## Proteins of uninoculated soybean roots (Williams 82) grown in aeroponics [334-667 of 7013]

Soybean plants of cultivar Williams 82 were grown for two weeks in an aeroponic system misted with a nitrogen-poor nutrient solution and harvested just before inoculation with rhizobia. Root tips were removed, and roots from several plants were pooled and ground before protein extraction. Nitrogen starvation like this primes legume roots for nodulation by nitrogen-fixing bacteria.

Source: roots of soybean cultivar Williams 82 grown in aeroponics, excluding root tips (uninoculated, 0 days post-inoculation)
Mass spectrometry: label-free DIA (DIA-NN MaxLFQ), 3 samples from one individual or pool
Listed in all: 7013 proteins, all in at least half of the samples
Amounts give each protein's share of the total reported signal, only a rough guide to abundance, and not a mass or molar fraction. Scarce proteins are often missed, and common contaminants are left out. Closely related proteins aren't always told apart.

caffeate O-methyltransferase (LOC100780100): 0.046%; 60S ribosomal protein L23 (LOC100306699): 0.046%; inorganic diphosphatase (LOC100306258): 0.046%; Guanosine nucleotide diphosphate dissociation inhibitor (LOC100784639): 0.046%; Uncharacterized protein (LOC100802449): 0.046%; ATP synthase subunit d, mitochondrial (LOC100306184): 0.046%; Annexin (GLYMA_13G199800): 0.046%; V-type proton ATPase subunit E (GLYMA_05G213800): 0.046%; Actin-1 (SAC1): 0.046%; Dihydrolipoyl dehydrogenase (LOC100788043): 0.046%; Peroxidase (LOC100804126): 0.046%; HMA domain-containing protein (LOC100305622): 0.046%; LL-diaminopimelate aminotransferase (LOC100801405): 0.046%; Cysteine synthase (LOC547631): 0.045%; AAA+ ATPase domain-containing protein (LOC100812783): 0.045%; Carboxypeptidase (LOC100805227): 0.045%; Protein disulfide-isomerase (LOC100788687): 0.045%; Fe2OG dioxygenase domain-containing protein (GLYMA_08G351900): 0.045%; Proteasome subunit alpha type (LOC100790481): 0.045%; FAS1 domain-containing protein (LOC100799605): 0.045%; VHS domain-containing protein (LOC100792343): 0.045%; Calreticulin (A0A0R0EJA3): 0.045%; Galactokinase (LOC100796793): 0.044%; Large ribosomal subunit protein eL14 domain-containing protein (LOC100808592): 0.044%.
Proteasome subunit beta (LOC100499738): 0.044%; methylmalonate-semialdehyde dehydrogenase (CoA acylating) (ALDH6B2): 0.044%; Glycosyltransferase (LOC100777345): 0.044%; phosphoglucomutase (alpha-D-glucose-1,6-bisphosphate-dependent) (LOC100802789): 0.044%; Pyruvate kinase (LOC100807615): 0.044%; Carbonic anhydrase (LOC100808326): 0.044%; Pyruvate kinase (I1L964): 0.043%; DNA damage-inducible protein 1 (GLYMA_18G072500): 0.043%; NAD(P)H dehydrogenase (quinone) (GLYMA_13G196500): 0.043%; 60S acidic ribosomal protein P3 (LOC100527385): 0.043%; MD-2-related lipid-recognition domain-containing protein (LOC100500058): 0.043%; Enoyl reductase (ER) domain-containing protein (LOC100813407): 0.043%; Glucose-6-phosphate 1-dehydrogenase (LOC100793462): 0.043%; Chalcone reductase (CHR5): 0.043%; Glutamine synthetase (GS1alpha): 0.043%; Glycosyltransferase (LOC100816053): 0.043%; Formate dehydrogenase, mitochondrial (LOC100796009): 0.043%; NAD-dependent epimerase/dehydratase domain-containing protein (GLYMA_12G019900): 0.043%; GTP-binding protein SAR1A (GLYMA_19G228800): 0.043%; RuBisCO large subunit-binding protein subunit alpha, chloroplastic (GLYMA_12G078100): 0.043%; glutathione transferase (GSTU42): 0.042%; Thioredoxin domain-containing protein (GLYMA_17G254200): 0.042%; 40S ribosomal protein S16 (LOC100527911): 0.042%; ATP synthase 24 kDa subunit, mitochondrial (LOC100787656): 0.042%.
Lipoxygenase (GLYMA_08G189600): 0.042%; Uncharacterized protein (GLYMA_15G264300): 0.041%; Glutaredoxin-dependent peroxiredoxin (LOC100500096): 0.041%; Aldehyde dehydrogenase domain-containing protein (ALDH2C4): 0.041%; NADH dehydrogenase [ubiquinone] 1 alpha subcomplex subunit 5, mitochondrial (LOC100526984): 0.041%; glutathione transferase (GSTF10): 0.041%; Elongation factor Tu (GLYMA_03G150600): 0.041%; Uncharacterized protein (LOC100783077): 0.041%; Phenylalanine ammonia-lyase (GLYMA_10G058200): 0.041%; Uncharacterized protein (LOC100777196): 0.041%; Benzyl alcohol O-benzoyltransferase (LOC100797017): 0.041%; Uncharacterized protein (GLYMA_02G242200): 0.04%; Biotin carboxylase (accC-3): 0.04%; 14-3-3-like protein C (GF14C): 0.04%; Aminopeptidase P1 (GLYMA_01G177700): 0.04%; Remorin (LOC100499700): 0.04%; Flavonoid 4'-O-methyltransferase (C6TAY1): 0.04%; Isoflavone reductase homolog 2 (IFR2): 0.04%; Alpha-MPP (GLYMA_08G031800): 0.04%; PCI domain-containing protein (LOC100780845): 0.04%; NADP-dependent oxidoreductase domain-containing protein (LOC100807798): 0.04%; Uncharacterized protein (LOC100499761): 0.039%; Nucleoside diphosphate kinase (LOC100527475): 0.039%; EF-hand domain-containing protein (GLYMA_05G245600): 0.039%.
Ribosomal protein L13a (LOC100499978): 0.039%; FAS1 domain-containing protein (LOC100787866): 0.039%; NADH:flavin oxidoreductase/NADH oxidase N-terminal domain-containing protein (GLYMA_13G109700): 0.039%; Monocopper oxidase-like protein SKU5 (LOC100798971): 0.039%; AAA+ ATPase domain-containing protein (A0A0R0ERR0): 0.039%; argininosuccinate synthase (GLYMA_05G046700): 0.039%; Chalcone-flavonone isomerase family protein (GLYMA_04G222400): 0.039%; Probable 6-phosphogluconolactonase (LOC100794078): 0.039%; Triosephosphate isomerase (GLYMA_13G336200): 0.039%; Uncharacterized protein (LOC100800781): 0.038%; Cyanate hydratase (CYN): 0.038%; ATP synthase subunit gamma (A0A0R0JPJ7): 0.038%; Coatomer subunit alpha (LOC100784701): 0.038%; Proteasome subunit beta (GLYMA_19G242200): 0.038%; 50S ribosomal protein L3 (LOC100806786): 0.038%; AAA+ ATPase domain-containing protein (A0A0R4J3N1): 0.038%; Acetyltransferase component of pyruvate dehydrogenase complex (I1KH71): 0.038%; Coatomer subunit epsilon (cope1): 0.038%; Large ribosomal subunit protein uL6 N-terminal domain-containing protein (LOC100784101): 0.038%; hydroxyacylglutathione hydrolase (GLYMA_14G187700): 0.038%; Uncharacterized protein (LOC100798079): 0.038%; Ubiquitin-like domain-containing protein (LOC102664645): 0.038%; Actin depolymerizing factor 1 (C6SVF1): 0.038%; Peroxidase (LOC100803114): 0.038%.
Cytochrome b-c1 complex subunit 7 (LOC100527652): 0.037%; B12D protein (LOC100500534): 0.037%; peptidylprolyl isomerase (GLYMA_16G088200): 0.037%; 10 kDa chaperonin (GLYMA_20G017200): 0.037%; Succinate--CoA ligase (LOC100790952): 0.037%; Aldehyde dehydrogenase domain-containing protein (ALDH2C6): 0.037%; GH18 domain-containing protein (A0A0R0KE25): 0.037%; Enoyl reductase (ER) domain-containing protein (LOC100815166): 0.037%; Ras-related protein Rab7 (GLYMA_10G220100): 0.037%; UTP--glucose-1-phosphate uridylyltransferase (LOC100790112): 0.037%; Proteasome subunit alpha type (LOC100799108): 0.037%; FAS1 domain-containing protein (LOC100819833): 0.037%; Glyceraldehyde-3-phosphate dehydrogenase (C6TN36): 0.037%; E1 ubiquitin-activating enzyme (A0A0R0GFI8): 0.037%; Aldehyde dehydrogenase domain-containing protein (GLYMA_05G231900): 0.037%; Cupin type-1 domain-containing protein (LOC100815756): 0.037%; UDP-glucuronate decarboxylase (LOC100819843): 0.036%; 2-hydroxyacyl-CoA lyase (LOC100778257): 0.036%; Glutathione peroxidase (GLYMA_05G207100): 0.036%; EF-hand domain-containing protein (GLYMA_03G246900): 0.036%; Protein SGT1 homolog (LOC100194421): 0.036%; proline--tRNA ligase (LOC100816763): 0.036%; non-specific serine/threonine protein kinase (LOC100817713): 0.036%; Clathrin heavy chain (GLYMA_14G058300): 0.036%.
40S ribosomal protein S8 (LOC100794937): 0.036%; AAA+ ATPase domain-containing protein (LOC100802442): 0.036%; Large ribosomal subunit protein uL6 alpha-beta domain-containing protein (LOC100810611): 0.036%; NADP-dependent oxidoreductase domain-containing protein (LOC100792657): 0.036%; Aconitate hydratase (LOC100811955): 0.036%; Ferric leghemoglobin reductase-2 (LOC547523): 0.036%; Ribosomal protein L13a (LOC100527190): 0.036%; LysM domain-containing protein (LOC100804190): 0.036%; 60S ribosomal protein L32-1 (LOC100802667): 0.036%; Enoyl reductase (ER) domain-containing protein (LOC100787307): 0.035%; Peptidase M24 domain-containing protein (LOC100781302): 0.035%; 26S proteasome non-ATPase regulatory subunit 1 homolog (LOC100817941): 0.035%; Glutaredoxin-dependent peroxiredoxin (LOC100783307): 0.035%; Allene oxide synthase (GLYMA_07G162900): 0.035%; NmrA-like domain-containing protein (LOC100794711): 0.035%; V-type proton ATPase subunit C (LOC100813963): 0.035%; NADH-cytochrome b5 reductase (GLYMA_05G008100): 0.035%; Aconitase/3-isopropylmalate dehydratase large subunit alpha/beta/alpha domain-containing protein (LOC100787098): 0.035%; Cytochrome c oxidase subunit (GLYMA_02G208900): 0.035%; NADH:flavin oxidoreductase/NADH oxidase N-terminal domain-containing protein (LOC100803381): 0.035%; Peroxidase (GLYMA_16G164200): 0.035%; Ribosomal protein (A0A0R0F3S5): 0.035%; aspartate--tRNA ligase (LOC100811577): 0.035%; 3-hydroxyacyl-[acyl-carrier-protein] dehydratase (LOC100790839): 0.035%.
Small ribosomal subunit protein uS7 domain-containing protein (GLYMA_12G201900): 0.034%; Aminotransferase class I/classII domain-containing protein (LOC100818968): 0.034%; Bet v I/Major latex protein domain-containing protein (GLYMA_12G017100): 0.034%; Uncharacterized protein (GLYMA_19G078900): 0.034%; NADP-dependent oxidoreductase domain-containing protein (LOC100799703): 0.034%; ADP-ribosylation factor (A0A0R0HMR0): 0.034%; In2-1 protein (GSTL5): 0.034%; Alpha-mannosidase (GLYMA_16G048100): 0.034%; phosphoenolpyruvate carboxylase (GmPEPC7): 0.034%; PRA1 family protein (LOC100526887): 0.034%; Peroxidase (LOC100802035): 0.034%; Subtilisin-like protease SBT1.4 (GLYMA_07G040100): 0.034%; Laccase (LOC100799343): 0.034%; Cysteine proteinase (GLYMA_14G085800): 0.034%; 40S ribosomal protein S16 (I1JE09): 0.033%; 2-isopropylmalate synthase (LOC100812918): 0.033%; PLAT domain-containing protein (LOC100797102): 0.033%; Peroxidase (GLYMA_09G277800): 0.033%; Fructose-bisphosphate aldolase (LOC100527532): 0.033%; Proteasome subunit alpha type-5 (PAE1): 0.033%; Uncharacterized protein (LOC100802347): 0.033%; T-complex protein 1 subunit epsilon (LOC100817323): 0.033%; Caffeoyl-CoA O-methyltransferase (SOMT-9): 0.033%; Enoyl reductase (ER) domain-containing protein (LOC100775182): 0.033%.
MPN domain-containing protein (LOC100813116): 0.033%; protein-disulfide reductase (LOC100809224): 0.033%; Mitochondrial phosphate transporter (LOC548006): 0.033%; Proteasome subunit alpha type (LOC100803124): 0.033%; Calnexin (LOC547851): 0.033%; Plant basic secretory protein (BSP) family protein (GLYMA_20G130000): 0.033%; GRAM domain-containing protein (GLYMA_04G093400): 0.033%; phosphoenolpyruvate carboxykinase (ATP) (LOC100781710): 0.033%; aspartate-semialdehyde dehydrogenase (GLYMA_05G240700): 0.033%; Glyceraldehyde-3-phosphate dehydrogenase (I1KC65): 0.033%; Uncharacterized protein (LOC100777928): 0.033%; glutathione transferase (GSTU9): 0.032%; Guanine nucleotide regulatory protein (RAB2): 0.032%; Tyrosinase copper-binding domain-containing protein (GLYMA_15G071000): 0.032%; Water stress and hypersensitive response domain-containing protein (I1JIU4): 0.032%; RNA helicase (A0A0R0J4Q6): 0.032%; SGF14f (SGF14f): 0.032%; Large ribosomal subunit protein uL10-like insertion domain-containing protein (LOC547816): 0.032%; Translation elongation factor EF1B beta/delta subunit guanine nucleotide exchange domain-containing protein (ELF1B): 0.032%; UspA domain-containing protein (LOC100306505): 0.032%; Coatomer subunit delta (LOC100806837): 0.032%; Hydroxyisourate hydrolase (GLYMA_14G211700): 0.032%; Leghemoglobin reductase (FLBR): 0.032%; Ras-related protein Rab11D (GLYMA_13G289300): 0.032%.
Stress up-regulated Nod 19 protein (GLYMA_15G131400): 0.032%; Dolichyl-diphosphooligosaccharide--protein glycosyltransferase subunit 2 (LOC100780415): 0.032%; protein disulfide-isomerase (Gm): 0.032%; Stress-response A/B barrel domain-containing protein (LOC100306003): 0.032%; Diaminopimelate decarboxylase (LOC100786832): 0.031%; Uncharacterized protein (LOC100305508): 0.031%; UDP-arabinopyranose mutase (LOC100788017): 0.031%; Germin-like protein (GLYMA_07G038600): 0.031%; Actin-3 (SAC3): 0.031%; Isoliquiritigenin 2'-O-methyltransferase (GLYMA_09G281900): 0.031%; Uncharacterized protein (LOC100305663): 0.031%; Succinate--CoA ligase (LOC100815484): 0.031%; Succinate dehydrogenase subunit 5, mitochondrial (GLYMA_14G081700): 0.031%; Phospholipase D (LOC100794849): 0.031%; C2 domain-containing protein (LOC100500006): 0.031%; Ribonuclease (LOC100802766): 0.031%; ABC transporter domain-containing protein (LOC100783377): 0.031%; Phytocyanin domain-containing protein (LOC100803164): 0.031%; formate--tetrahydrofolate ligase (LOC100806844): 0.031%; GST N-terminal domain-containing protein (GLYMA_19G177200): 0.031%; Glycosyltransferase (GT4): 0.03%; UDP-arabinopyranose mutase (LOC100783948): 0.03%; Proteasome subunit beta (I1JXI9): 0.03%; Late-embryogenesis abundant protein 1 (LEA-1): 0.03%.
pyridoxal kinase (I1LME9): 0.03%; Aspartic proteinase (I1LAZ3): 0.03%; non-specific serine/threonine protein kinase (A0A0R0GSF1): 0.03%; UspA domain-containing protein (LOC100817735): 0.03%; Proteasome subunit beta (I1KXF0): 0.03%; Ribosomal protein L30 ferredoxin-like fold domain-containing protein (GLYMA_07G020000): 0.03%; 40S ribosomal protein S19 (LOC100527647): 0.03%; non-specific serine/threonine protein kinase (LOC100786467): 0.03%; Fumarylacetoacetase (GLYMA_09G010000): 0.03%; dihydropyrimidinase (LOC100797867): 0.03%; Leucine-rich repeat-containing N-terminal plant-type domain-containing protein (LOC100781948): 0.03%; Uncharacterized protein (LOC100780886): 0.03%; Small ribosomal subunit protein uS15 (RPS13): 0.03%; Large ribosomal subunit protein uL18 C-terminal eukaryotes domain-containing protein (LOC100785668): 0.03%; Pyruvate dehydrogenase E1 component subunit alpha (LOC100816737): 0.03%; Soyasaponin III rhamnosyltransferase (GmSGT3): 0.03%; Aconitate hydratase (LOC100499625): 0.03%; Aspartate aminotransferase (GLYMA_04G080700): 0.03%; VOC domain-containing protein (LOC100306467): 0.029%; NmrA-like domain-containing protein (LOC100786578): 0.029%; Ras-related protein Rab7 (LOC100795309): 0.029%; Phosphoenolpyruvate carboxylase, housekeeping isozyme (PPC16): 0.029%; Proteasome subunit alpha type (I1L3S2): 0.029%; Uncharacterized protein (GLYMA_09G240600): 0.029%.
Citrate synthase (LOC100775180): 0.029%; Peroxidase (LOC547872): 0.029%; Alpha/beta hydrolase fold-3 domain-containing protein (GLYMA_20G143400): 0.029%; Uncharacterized protein (GLYMA_13G061100): 0.029%; Serine hydroxymethyltransferase (A0A0R0H289): 0.029%; Formate dehydrogenase, mitochondrial (C6T9Z5): 0.029%; monodehydroascorbate reductase (NADH) (C6T8Y2): 0.029%; 60S ribosomal protein L34 (LOC100499931): 0.029%; S1 motif domain-containing protein (LOC100805950): 0.029%; BURP domain-containing protein (LOC547898): 0.029%; glyoxylate reductase (NADP(+)) (GLYMA_07G019900): 0.029%; 60S ribosomal protein L13 (LOC100305489): 0.029%; NAD(P)-binding domain-containing protein (LOC100789909): 0.028%; Cytochrome c domain-containing protein (LOC100789781): 0.028%; Pectinesterase inhibitor domain-containing protein (GLYMA_07G046000): 0.028%; Uncharacterized protein (GLYMA_12G092900): 0.028%; Clathrin heavy chain (LOC100802224): 0.028%; alanine transaminase (ALAAT1): 0.028%; 2Fe-2S ferredoxin-type domain-containing protein (LOC100801962): 0.028%; Transcription factor Pur-alpha 1 (LOC100499955): 0.028%; AIR12 (AIR12): 0.028%; Polyadenylate-binding protein (LOC100813735): 0.028%; C2 domain-containing protein (LOC100805876): 0.028%; Importin subunit alpha (LOC100806288): 0.028%.
Mitochondrial dicarboxylate/tricarboxylate transporter DTC (GLYMA_05G157800): 0.028%; ABC-type xenobiotic transporter (LOC100795004): 0.028%; MPN domain-containing protein (LOC100790393): 0.028%; UBC core domain-containing protein (LOC100805567): 0.028%; Peptidase A1 domain-containing protein (LOC100784561): 0.028%; Rhodanese domain-containing protein (A0A0R0GHQ9): 0.028%; Coatomer subunit gamma (LOC100791801): 0.028%; Pyruvate dehydrogenase E1 component subunit alpha (LOC100781250): 0.028%; 60S ribosomal protein L37a (C6SW37): 0.028%; GTP-binding protein SAR1A (GLYMA_09G038200): 0.028%; glycerol kinase (GLYMA_07G028600): 0.028%; Laccase (LOC100814779): 0.028%; NAD-dependent epimerase/dehydratase domain-containing protein (GLYMA_18G091500): 0.028%; UMP-CMP kinase (A0A0R0KGZ8): 0.028%; Tubulin beta chain (I1N8P5): 0.028%; chitinase (LOC100810348): 0.027%; 60S ribosomal protein L18a (LOC100500108): 0.027%; Phospholipase D (GLYMA_08G211700): 0.027%; Peptidase M20 dimerisation domain-containing protein (LOC100814676): 0.027%; Bet v I/Major latex protein domain-containing protein (GLYMA_13G030200): 0.027%; Peroxidase (LOC100814067): 0.027%; Uncharacterized protein (LOC100790707): 0.027%; Steroid 5-alpha reductase C-terminal domain-containing protein (C6TBA0): 0.027%; T-complex protein 1 subunit alpha (LOC100818130): 0.027%.
Uncharacterized protein (GLYMA_13G130900): 0.027%; Peptidase A1 domain-containing protein (LOC100788630): 0.027%; allene-oxide cyclase (GLYMA_02G099200): 0.027%; Gfo/Idh/MocA-like oxidoreductase N-terminal domain-containing protein (LOC100778071): 0.027%; (S)-ureidoglycine aminohydrolase (A0A0R0JY56): 0.027%; S-methyl-5-thioribose kinase (GLYMA_20G129700): 0.027%; RNA helicase (LOC100790090): 0.027%; Arginase (LOC100789799): 0.027%; Phytocyanin domain-containing protein (LOC100807820): 0.027%; Alpha-SNAP protein (SNAP18): 0.027%; Thioredoxin reductase (LOC100790557): 0.027%; 5-methyltetrahydropteroyltriglutamate--homocysteine S-methyltransferase (LOC100779947): 0.027%; Proteasome subunit alpha type (LOC100820387): 0.027%; Uncharacterized protein (GLYMA_19G259800): 0.026%; 6-phosphogluconate dehydrogenase, decarboxylating (LOC100803740): 0.026%; ATP-dependent 6-phosphofructokinase (LOC100776597): 0.026%; Co-chaperone protein p23 (LOC100796372): 0.026%; Ferritin (I1JIE0): 0.026%; RRM domain-containing protein (LOC100799124): 0.026%; methionine--tRNA ligase (K7LSH9): 0.026%; Superoxide dismutase (LOC100785490): 0.026%; Fructose-bisphosphate aldolase (LOC100815070): 0.026%; NAD-dependent epimerase/dehydratase domain-containing protein (GLYMA_18G220500): 0.026%; Ubiquitin-fold modifier 1 (C6SXP4): 0.026%.
Metallo-beta-lactamase domain-containing protein (GLYMA_13G261400): 0.026%; L-ascorbate peroxidase (I1JZ45): 0.026%; CCT-theta (LOC100819739): 0.026%; Cytochrome b5 heme-binding domain-containing protein (I1JYL5): 0.026%; Small ribosomal subunit protein uS10 domain-containing protein (LOC100499912): 0.026%; ATP citrate synthase (LOC100800904): 0.026%; peptide-methionine (S)-S-oxide reductase (LOC100527085): 0.026%; Proteasome subunit alpha type (LOC100793282): 0.026%; RRM domain-containing protein (LOC100779929): 0.026%; DUF3700 domain-containing protein (LOC100500104): 0.026%; Large ribosomal subunit protein uL4 C-terminal domain-containing protein (LOC100779764): 0.026%; Proteasome subunit beta (LOC100306084): 0.026%; GRAM domain-containing protein (LOC100775667): 0.026%; Enoyl reductase (ER) domain-containing protein (LOC100811802): 0.026%; Aspartic proteinase (SOYAP2): 0.026%; Pectinesterase (LOC100815836): 0.026%; Dipeptidylpeptidase IV N-terminal domain-containing protein (LOC100791865): 0.026%; Remorin C-terminal domain-containing protein (LOC100305679): 0.026%; Lumazine-binding domain-containing protein (LOC100809163): 0.025%; Ribosomal protein L15 (GLYMA_05G061400): 0.025%; GST C-terminal domain-containing protein (LOC100813447): 0.025%; Cytosol aminopeptidase domain-containing protein (LOC100787686): 0.025%.